SNF8 (Vacuolar-sorting protein SNF8), Sus scrofa

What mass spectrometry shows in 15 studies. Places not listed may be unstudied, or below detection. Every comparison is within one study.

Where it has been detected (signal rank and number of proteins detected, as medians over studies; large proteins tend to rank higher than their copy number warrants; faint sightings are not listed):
  pancreas: no. 1900 of 6500 (2 studies, 1300 to 2400)
  liver: no. 2000 of 5600 (1 study)
  pancreatic ductal organoids: no. 2500 of 8300 (1 study)
  lung: no. 1900 of 4600 (1 study)
  artery: no. 1400 of 2100 (1 study)
  left atrium: no. 2300 of 5200 (1 study)
  right atrium: no. 2300 of 5200 (1 study)
  left ventricle: no. 2300 of 5000 (1 study)
  peripheral blood mononuclear cells: no. 1800 of 2800 (1 study)
  right ventricle: no. 2500 of 5000 (1 study)
  lung: no. 2700 of 6100 (1 study)
  longissimus dorsi muscle: no. 2800 of 5100 (1 study)
  endometrium: no. 2800 of 5100 (1 study)
  granulosa cells: no. 2700 of 4300 (1 study)
  cerebral cortex: no. 2900 of 4600 (1 study)
  pituitary gland: no. 4300 of 6400 (1 study)
  anterior pituitary cells: no. 4400 of 6400 (1 study)